== Rattus norvegicus Acsf3 (Acyl-CoA synthetase family member 3) ==

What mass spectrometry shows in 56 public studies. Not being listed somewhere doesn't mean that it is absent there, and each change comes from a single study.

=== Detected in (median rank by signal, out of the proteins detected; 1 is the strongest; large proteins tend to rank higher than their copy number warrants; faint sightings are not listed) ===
* left ventricle: rank 460 of 5400 (1 study)
* right ventricle: rank 460 of 5300 (1 study)
* left atrium: rank 870 of 5600 (1 study)
* right atrium: rank 880 of 5700 (1 study)
* kidney: rank 1000 of 6200 (4 studies, 870 to 1600)
* kidney tubules: rank 1000 of 5900 (1 study)
* heart left ventricle: rank 770 of 3300 (4 studies, 550 to 1100)
* heart: rank 870 of 3200 (10 studies, middle half 530 to 940)
* spinal cord: rank 1300 of 6700 (2 studies, 250 to 2400)
* liver: rank 1300 of 4100 (5 studies, 580 to 1900)
* glomerulus: rank 1600 of 6200 (1 study)
* frontal cortex: rank 1600 of 5800 (2 studies, 1500 to 1700)
* atrial cardiomyocytes: rank 1500 of 4400 (1 study)
* cardiomyocytes: rank 1600 of 4700 (2 studies, 1100 to 2100)
* neurointermediate lobe of pituitary: rank 2000 of 7400 (2 studies, 1800 to 2300)
* R28 cells: rank 1600 of 4200 (1 study)
* medial prefrontal cortex: rank 1800 of 4500 (1 study)
* cerebellar white matter: rank 2000 of 4900 (1 study)
* cerebellum molecular layer: rank 2200 of 5100 (1 study)
* cultured neuronal cells: rank 2600 of 6300 (1 study)
* nucleus accumbens: rank 2500 of 5900 (2 studies, 1200 to 3800)
* submandibular gland: rank 2300 of 4700 (1 study)
* NR8383 cells: rank 2800 of 6000 (1 study)
* prostate: rank 2200 of 3900 (1 study)
* skeletal muscle: rank 2200 of 3400 (1 study)
* hippocampus: rank 2700 of 5200 (6 studies, 1900 to 3100)
* PC12 cells: rank 2300 of 3600 (1 study)
* INS-1 cells: rank 2800 of 5000 (1 study)
* medial amygdala: rank 2700 of 4500 (1 study)
* trigeminal ganglion: rank 2900 of 4800 (1 study)
* primitive heart tube: rank 3800 of 7100 (1 study)
* INS-1E cells: rank 4600 of 10000 (1 study)
* bone marrow mesenchymal stromal cells: rank 4200 of 7300 (1 study)
* heart primordium: rank 4300 of 7200 (1 study)

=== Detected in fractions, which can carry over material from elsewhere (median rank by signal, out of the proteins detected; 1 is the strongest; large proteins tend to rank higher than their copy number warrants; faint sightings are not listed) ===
* heart, mitochondria: rank 230 of 790 (1 study)
* right ventricle, mitochondria: rank 510 of 2500 (1 study)
* frontal cortex, synaptosomes: rank 1200 of 6700 (1 study)

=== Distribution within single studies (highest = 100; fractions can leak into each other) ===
* left ventricle 100, right ventricle 99, right atrium 34, left atrium 33
* kidney 100, skeletal muscle 29, lung 12, testis 11
* fractions of INS-1E cells: membranes 100, whole 53, nucleus 32

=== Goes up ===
* 7-day myotubes vs undifferentiated myoblasts, in membrane-enriched fraction of rat L6 myoblast cell line differentiated into myotubes: 1.7-fold (n=3)

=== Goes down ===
* myocardial infarction vs sham operation, 15 days after operation, in heart tissue of rats: 2-fold (n=3)
* cryoapplication spinal cord injury site vs intact (15 h), in spinal cord of adult Sprague-Dawley rats: 1.7-fold (n=2)

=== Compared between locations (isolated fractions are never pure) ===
* defect callus with scaffold vs contralateral bone, diabetic rats, 21 days, in femoral bone tissue of rats: 1.4-fold higher (n=4)
* membrane fraction vs total lysate, in Rattus norvegicus INS-1E cells: 1.6-fold higher (n=3)
* nucleus vs total lysate, in Rattus norvegicus INS-1E cells: 1.8-fold lower (n=3)
* tubules vs glomeruli, after ex vivo perifusion, in Rattus norvegicus: 2.6-fold higher (n=3)
* left atrium vs left ventricle, in heart tissue of rats: 2.9-fold lower (n=3)
* lung vs kidney, in Rattus norvegicus: 8.8-fold lower (n=4)
* right atrium vs right ventricle, in heart tissue of rats: 2.9-fold lower (n=3)
* leg muscle vs kidney, in Rattus norvegicus: 3-fold lower (n=4)
* testis vs kidney, in Rattus norvegicus: 8.7-fold lower (n=4)